Sus scrofa Vacuolar protein-sorting-associated protein 36 (VPS36)

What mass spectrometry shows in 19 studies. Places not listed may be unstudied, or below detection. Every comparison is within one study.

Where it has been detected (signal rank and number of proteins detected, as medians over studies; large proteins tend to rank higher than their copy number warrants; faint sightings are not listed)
* left ventricle	#1100 of 5000 (1 study)
* left atrium	#1100 of 5200 (1 study)
* right atrium	#1100 of 5200 (1 study)
* right ventricle	#1100 of 5000 (1 study)
* pancreas	#1300 of 6500 (2 studies, 1200 to 1400)
* endometrium	#1300 of 5100 (1 study)
* anterior pituitary cells	#1700 of 6400 (1 study)
* pituitary gland	#1800 of 6400 (1 study)
* liver	#1800 of 5600 (1 study)
* stomach pylorus	#1400 of 3000 (1 study)
* distal colon	#1400 of 3200 (1 study)
* pancreatic ductal organoids	#2300 of 8300 (1 study)
* lung	#1800 of 4200 (2 studies, 1500 to 2200)
* kidney	#1700 of 3300 (1 study)
* granulosa cells	#2000 of 4300 (1 study)
* cerebral cortex	#2100 of 4600 (1 study)
* airway leukocytes	#1600 of 2400 (1 study)
* lung	#2200 of 4600 (1 study)
* duodenum	#1900 of 3500 (1 study)
* caudate nucleus	#2400 of 5100 (1 study)
* lung lower lobe	#1900 of 3200 (1 study)
* jejunum	#2100 of 3500 (1 study)
* lung upper lobe	#1900 of 2900 (1 study)
* skeletal muscle	#2000 of 3000 (1 study)
* longissimus dorsi muscle	#2600 of 5100 (1 study)
* ileum	#2200 of 3300 (1 study)
* proximal colon	#2300 of 3500 (1 study)

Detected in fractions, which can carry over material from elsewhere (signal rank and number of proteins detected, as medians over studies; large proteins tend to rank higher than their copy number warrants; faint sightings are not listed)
* seminal plasma, extracellular vesicles	#460 of 1700 (1 study)